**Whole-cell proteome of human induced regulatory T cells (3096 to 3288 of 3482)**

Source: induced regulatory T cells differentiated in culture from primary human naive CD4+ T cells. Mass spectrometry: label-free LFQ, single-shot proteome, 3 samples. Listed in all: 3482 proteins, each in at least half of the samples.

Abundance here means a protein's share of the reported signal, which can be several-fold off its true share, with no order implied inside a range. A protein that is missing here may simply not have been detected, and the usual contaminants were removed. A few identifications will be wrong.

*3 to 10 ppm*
Aladin (AAAS); Multidrug resistance-associated protein 1 (ABCC1); Isobutyryl-CoA dehydrogenase, mitochondrial (ACAD8); Afamin (AFM); Ankyrin repeat domain-containing protein 13A (ANKRD13A); Methylthioribulose-1-phosphate dehydratase (APIP); Serine/threonine-protein kinase A-Raf (ARAF); Arf-GAP with Rho-GAP domain, ANK repeat and PH domain-containing protein 1 (ARAP1); ADP-ribosylation factor GTPase-activating protein 1 (ARFGAP1); Arfaptin-1 (ARFIP1); Armadillo repeat-containing protein 8 (ARMC8); Arylsulfatase A (ARSA); Aurora kinase B (AURKB); Dual E2 ubiquitin-conjugating enzyme/E3 ubiquitin-protein ligase BIRC6 (BIRC6); Biogenesis of lysosome-related organelles complex 1 subunit 4 (BLOC1S4); Golgi-resident adenosine 3',5'-bisphosphate 3'-phosphatase (BPNT2); Calcium/calmodulin-dependent protein kinase type 1 (CAMK1); Caspase recruitment domain-containing protein 19 (CARD19); Caspase-6 (CASP6); Coiled-coil domain-containing protein 137 (CCDC137); Coiled-coil domain-containing protein 86 (CCDC86); Borealin (CDCA8); Centrosomal protein of 170 kDa (CEP170); Glutathione-specific gamma-glutamylcyclotransferase 2 (CHAC2); Chromodomain-helicase-DNA-binding protein 8 (CHD8); Probable cytosolic iron-sulfur protein assembly protein CIAO1 (CIAO1); Cyclin-dependent kinases regulatory subunit 2 (CKS2); Putative lipid scramblase CLPTM1 (CLPTM1).
Clustered mitochondria protein homolog (CLUH); Citramalyl-CoA lyase, mitochondrial (CLYBL); CCR4-NOT transcription complex subunit 10 (CNOT10); CCR4-NOT transcription complex subunit 6-like (CNOT6L/CNOT6); Protein canopy homolog 4 (CNPY4); Conserved oligomeric Golgi complex subunit 5 (COG5); Procollagen galactosyltransferase 1 (COLGALT1); COMM domain-containing protein 10 (COMMD10); Atypical kinase COQ8A, mitochondrial (COQ8A); Coronin-1B (CORO1B); Carnitine O-acetyltransferase (CRAT); Procathepsin L (CTSL); DDB1- and CUL4-associated factor 7 (DCAF7); DDB1- and CUL4-associated factor 8 (DCAF8/PEX19); Probable ATP-dependent RNA helicase DDX10 (DDX10); Probable ATP-dependent RNA helicase DDX20 (DDX20); ATP-dependent RNA helicase DDX51 (DDX51); Probable ATP-dependent RNA helicase DDX56 (DDX56); Disks large homolog 1 (DLG1); D-aminoacyl-tRNA deacylase 1 (DTD1); RNA/RNP complex-1-interacting phosphatase (DUSP11); Dual specificity tyrosine-phosphorylation-regulated kinase 1A (DYRK1A); Eukaryotic translation initiation factor 4E type 3 (EIF4E3); Histone acetyltransferase p300 (EP300/CREBBP); ESF1 homolog (ESF1); Exocyst complex component 2 (EXOC2); Exocyst complex component 5 (EXOC5); Exosome complex component CSL4 (EXOSC1).
Protein FAM91A1 (FAM91A1); Protocadherin Fat 3 (FAT3); F-box only protein 7 (FBXO7); Friend leukemia integration 1 transcription factor (FLI1); Formin-binding protein 4 (FNBP4); Gamma-glutamyl hydrolase (GGH); Glycerol kinase (GK/GK3); Glomulin (GLMN); Golgin subfamily A member 5 (GOLGA5); Granzyme B (GZMB); Factor VII-activating protease (HABP2); Protein deacetylase HDAC6 (HDAC6); HLA class II histocompatibility antigen, DQ beta 1 chain (HLA-DQB1); Abasic site processing protein HMCES (HMCES); High mobility group nucleosome-binding domain-containing protein 3 (HMGN3); Interferon-induced helicase C domain-containing protein 1 (IFIH1); 2-hydroxyacyl-CoA lyase 2 (ILVBL); U3 small nucleolar ribonucleoprotein protein IMP3 (IMP3); Importin-11 (IPO11); Inositol-3-phosphate synthase 1 (ISYNA1); Integrin alpha-IIb (ITGA2B); Intersectin-2 (ITSN2); Protein jagunal homolog 1 (JAGN1); Kinesin-like protein KIF15 (KIF15); KIF-binding protein (KIFBP); La-related protein 4 (LARP4); LIM domain only protein 7 (LMO7); Leucine-rich repeat-containing protein 57 (LRRC57).
Leucine-rich repeat flightless-interacting protein 2 (LRRFIP2); Alpha-mannosidase 2 (MAN2A1/MAN2A2); Methyl-CpG-binding domain protein 3 (MBD3); Multiple coagulation factor deficiency protein 2 (MCFD2); Mitotic deacetylase-associated SANT domain protein (MIDEAS); Misshapen-like kinase 1 (MINK1); Large ribosomal subunit protein bL19m (MRPL19); Large ribosomal subunit protein uL2m (MRPL2); Large ribosomal subunit protein bL20m (MRPL20); Large ribosomal subunit protein bL32m (MRPL32); Protein misato homolog 1 (MSTO1); Metastasis-associated protein MTA1 (MTA1); N-alpha-acetyltransferase 25, NatB auxiliary subunit (NAA25); Nibrin (NBN); Condensin-2 complex subunit D3 (NCAPD3); NADH dehydrogenase [ubiquinone] 1 alpha subcomplex assembly factor 2 (NDUFAF2); NF-kappa-B inhibitor alpha (NFKBIA); NF-kappa-B-activating protein (NKAP/NKAPL); Nucleolar protein 11 (NOL11); Polynucleotide 5'-hydroxyl-kinase NOL9 (NOL9); Histone-lysine N-methyltransferase NSD2 (NSD2); 28S rRNA (cytosine-C(5))-methyltransferase (NSUN5); Optic atrophy 3 protein (OPA3); Esterase OVCA2 (OVCA2); Mitochondrial inner membrane protein OXA1L (OXA1L); Serine/threonine-protein kinase PAK 1 (PAK1); Ethanolamine-phosphate cytidylyltransferase (PCYT2); PHD finger protein 1 (PHF1).
PHD finger protein 23 (PHF23); Histone lysine demethylase PHF8 (PHF8); PH-interacting protein (PHIP); DNA-directed RNA polymerase II subunit GRINL1A, isoforms 4/5 (POLR2M); Serine/threonine-protein phosphatase 2B catalytic subunit gamma isoform (PPP3CC); 5'-AMP-activated protein kinase subunit gamma-1 (PRKAG1); Protein kinase C iota type (PRKCI); Protein PRRC1 (PRRC1); Tyrosine-protein phosphatase non-receptor type 2 (PTPN2); Pumilio homolog 1 (PUM1); Transcriptional regulator QRICH1 (QRICH1); Rab GTPase-activating protein 1 (RABGAP1); Ral GTPase-activating protein subunit beta (RALGAPB); Ran-binding protein 9 (RANBP9); Ras-related protein Rap-2b (RAP2B); E3 ubiquitin-protein ligase RBBP6 (RBBP6); RNA-binding protein 12B (RBM12B); RNA-binding protein 7 (RBM7); Retinol dehydrogenase 13 (RDH13); E3 ubiquitin-protein ligase RNF31 (RNF31); Ribosome production factor 1 (RPF1); Regulation of nuclear pre-mRNA domain-containing protein 2 (RPRD2); Sterile alpha motif domain-containing protein 1 (SAMD1); Histone deacetylase complex subunit SAP30L (SAP30L); N-terminal kinase-like protein (SCYL1); SCY1-like protein 2 (SCYL2); Sentrin-specific protease 3 (SENP3); Histone-lysine N-methyltransferase SETD1A (SETD1A).
Sphingosine-1-phosphate lyase 1 (SGPL1); Sedoheptulokinase (SHPK); Mitochondrial glutamate carrier 1 (SLC25A22/SLC25A18); Band 3 anion transport protein (SLC4A1); SWI/SNF-related matrix-associated actin-dependent regulator of chromatin subfamily B member 1 (SMARCB1); Structural maintenance of chromosomes protein 5 (SMC5); Nonsense-mediated mRNA decay factor SMG9 (SMG9); Protein-lysine N-trimethyltransferase SMYD5 (SMYD5); Kinetochore protein Spc25 (SPC25); Double-stranded RNA-binding protein Staufen homolog 2 (STAU2); SURP and G-patch domain-containing protein 2 (SUGP2); Synapse-associated protein 1 (SYAP1); Synaptojanin-2-binding protein (SYNJ2BP); Transcription initiation factor TFIID subunit 4 (TAF4); Transcription initiation factor TFIID subunit 6 (TAF6); Transcription initiation factor TFIID subunit 9 (TAF9/TAF9B); Protein TASOR (TASOR); Telomere length regulation protein TEL2 homolog (TELO2); Acyl-coenzyme A thioesterase THEM4 (THEM4); Rho guanine nucleotide exchange factor TIAM1 (TIAM1); Transmembrane protein 245 (TMEM245); Tumor necrosis factor alpha-induced protein 3 (TNFAIP3); Transportin-2 (TNPO2); Translocating chain-associated membrane protein 1 (TRAM1); Trafficking protein particle complex subunit 10 (TRAPPC10); Trafficking protein particle complex subunit 2 (TRAPPC2/TRAPPC2B); Pachytene checkpoint protein 2 homolog (TRIP13); tRNA (guanine(27)-N(2))-dimethyltransferase (TRMT1L).
Twinfilin-1 (TWF1); Thioredoxin reductase 2, mitochondrial (TXNRD2); Ubiquitin-associated and SH3 domain-containing protein A (UBASH3A); Ubiquitin-conjugating enzyme E2 Q1 (UBE2Q1); E3 ubiquitin-protein ligase UBR1 (UBR1); UBX domain-containing protein 6 (UBXN6); Uracil-DNA glycosylase (UNG); Regulator of nonsense transcripts 3B (UPF3B); Ubiquitin carboxyl-terminal hydrolase 11 (USP11); Ubiquitin carboxyl-terminal hydrolase 8 (USP8); Probable U3 small nucleolar RNA-associated protein 11 (UTP11); Protein virilizer homolog (VIRMA); Vacuolar protein sorting-associated protein 26B (VPS26B); Vacuolar protein sorting-associated protein 28 homolog (VPS28); Vacuolar protein-sorting-associated protein 36 (VPS36); Serine/threonine-protein kinase VRK3 (VRK3); WASH complex subunit 3 (WASHC3); WW domain-binding protein 4 (WBP4); WD repeat-containing protein 55 (WDR55); Methylosome protein WDR77 (WDR77); ATPase WRNIP1 (WRNIP1); YTH domain-containing family protein 1 (YTHDF1); E3 ubiquitin-protein ligase ZFP91 (ZFP91); Zinc finger protein 148 (ZNF148); DBIRD complex subunit ZNF326 (ZNF326).